## Small molecules identified in Baliospermum solanifolium leaves by untargeted LC-MS/MS

Leaves of Baliospermum solanifolium, a shrub of the spurge family, were extracted and analysed by reverse-phase LC-MS/MS in positive ion mode. The samples come from a small teaching dataset on plant metabolomics across species. Compounds were named by matching fragment spectra to reference libraries, so the list is short and covers only molecules with good library matches.

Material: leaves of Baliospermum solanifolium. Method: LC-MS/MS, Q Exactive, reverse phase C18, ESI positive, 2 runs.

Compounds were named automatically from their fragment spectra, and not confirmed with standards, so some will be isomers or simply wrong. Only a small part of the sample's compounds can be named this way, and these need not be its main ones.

Dihydroactinidiolide; found in 2 of 2 runs
Loliolide; found in 2 of 2 runs

Dihydroactinidiolide and loliolide are both breakdown products of carotenoids and turn up in the leaves of many plant species. They reflect general leaf chemistry rather than anything specific to this species.